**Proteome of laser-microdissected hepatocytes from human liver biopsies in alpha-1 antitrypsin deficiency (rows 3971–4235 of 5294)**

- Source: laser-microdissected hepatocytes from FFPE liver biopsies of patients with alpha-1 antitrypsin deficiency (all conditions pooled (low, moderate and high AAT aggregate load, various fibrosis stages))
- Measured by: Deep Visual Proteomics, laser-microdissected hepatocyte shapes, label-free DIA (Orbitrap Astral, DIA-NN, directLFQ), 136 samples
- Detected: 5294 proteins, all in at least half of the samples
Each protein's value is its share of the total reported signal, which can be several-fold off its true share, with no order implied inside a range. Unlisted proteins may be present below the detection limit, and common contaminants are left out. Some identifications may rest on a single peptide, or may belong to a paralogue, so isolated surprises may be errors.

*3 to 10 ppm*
- ACTR10
- ADCY1
- AIRE
- ANAPC2
- APOC1
- ARF5
- ARIH1
- ARRB1
- ARSD
- CAP2
- CCDC134
- CCDC25
- CD2BP2
- CECR2
- CERT1
- CHCHD6
- CMC2
- CNTN1
- COBL
- COL4A5
- COMMD10
- CRYAB
- DICER1
- DMBT1
- EIPR1
- EXD2
- EXOC8
- FAM110B
- GM2A
- GOLM1
- IFRD2
- IGHV3-74/IGHV3-66/IGHV3-23/…
- IGLV3-25/IGLV3-27
- IL16
- KCNK10
- KIAA1614
- LARP4B
- MICAL3
- MINDY1
- MMRN2
- MTFMT
- NECTIN2
- NHP2
- NMT2
- NOP9
- PACS1
- PARD3
- PARP4
- PHC2
- PIN1
- PLCD1
- PLRG1
- PRKAA2
- PTPRM
- PYROXD2
- RAB22A
- RENBP
- RHOA
- RPRD1A
- SH3KBP1
- SLC46A3
- SNRNP27
- SPPL2A
- SUGP2
- THUMPD3
- TMEM230
- TMEM38B
- TMPRSS6
- TRAPPC6B
- TUBA8
- TYSND1
- UBE3B
- USE1
- VAMP8
- VPS13D
- WDR70
- WDR93
- ZNF324B

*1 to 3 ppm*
- AATK
- ABCF2
- AKAP12
- AKT1S1
- AKTIP
- ALG13
- ARHGEF18
- ATG5
- ATP6V1C1
- AVL9
- B4GALT1
- BAD
- BLOC1S3
- BPIFA1
- C11orf98
- CA3
- CACNA2D1
- CARNMT1
- CAVIN3
- CDK7
- CEP43
- CHAMP1
- CHD6
- CNOT10
- CNOT7
- COG3
- COG4
- COMMD9
- COMT
- CORO2A
- CRADD
- CYP4F22
- DERPC
- DESI1
- DHX29
- DMAC2
- DUT
- ENPP7
- EXOC6B
- FAM120C
- FAN1
- FCER1G
- FDX1
- FHIT
- FMR1
- FRK
- FXR1
- GABPA
- GADD45GIP1
- GALC
- GIT2
- GLS
- GTPBP1
- HACD2
- HCCS
- HMGB2
- HPN
- HPR
- HS2ST1
- HSPA13
- HYCC1
- IFIT2
- IGLV8-61
- IMPACT
- INTS6
- INTS7
- ITGA6
- ITPK1
- KDELR2
- KIAA2013
- KIFC3
- KYAT1
- LRRFIP2
- LSM7
- LTN1
- MAGED2
- MAGI1
- MBOAT7
- MCM4
- MGA
- MIX23
- MRPL50
- MTHFD1L
- MYL3
- MYOM1
- NAA10
- NAA50
- NACC1
- NCOR1
- NDUFC2
- NELFCD
- NIPBL
- NME6
- NOL11
- NT5C2
- NT5DC3
- OMA1
- OR4D10
- OXA1L
- PANK1
- PARP16
- PBK
- PDK3
- PEX3
- PEX7
- PHRF1
- PIH1D1
- PIP4K2C
- PLSCR4
- POLR1D
- PPAT
- PPFIBP2
- PPP1R2/PPP1R2B
- PQBP1
- PRKAR1B
- PSIP1
- PSMG1
- PTPRA
- PUM1
- PUM3
- PXDN
- QPCTL
- RAB13
- RAB29
- RABEPK
- RBBP7
- RBFOX2/RBFOX1
- RBM17
- RBM34
- RBM7
- RFC5
- RLIG1
- RPP30
- RTN3
- SAA4
- SAMD9L
- SCAMP4
- SELENOH
- SELENOS
- SEPTIN6
- SF3A2
- SH3BGRL3
- SH3GLB2
- SLC25A17
- SLC2A9
- SLC44A1
- SMAP
- SMARCB1
- SMNDC1
- SMS
- SNAPIN
- SNF8
- SNX8
- SRA1
- SRBD1
- SRPK2
- STAG2
- STAM
- TBCE
- TCEAL4
- TECPR1
- THNSL2
- TIMM22
- TMED1
- TMEM126B
- TMEM30A
- TMEM53
- TMOD1
- TNFAIP8L1
- TNFSF10
- TRAPPC9
- TREX1
- TRMT11
- TUFT1
- UBA3
- UBR2
- UBR3
- UFC1
- UQCC1
- USP40
- VKORC1
- WDR24
- WDR26
- YIPF5
- ZDHHC5
- ZMAT2
- ZNF598